Rattus norvegicus Leucine rich repeat containing 32 (Lrrc32) [A0A8I5ZYB9]

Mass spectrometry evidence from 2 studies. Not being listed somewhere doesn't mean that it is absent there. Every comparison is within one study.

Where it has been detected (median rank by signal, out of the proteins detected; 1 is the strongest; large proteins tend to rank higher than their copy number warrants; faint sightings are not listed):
* blood  no. 460 of 1400 (1 study)

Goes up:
* 3 h after oleic acid vs before treatment, in lung tissue of rats: 2.2× (n=3)
* 6 h after oleic acid vs before treatment, in lung tissue of rats: 2.2× (n=3)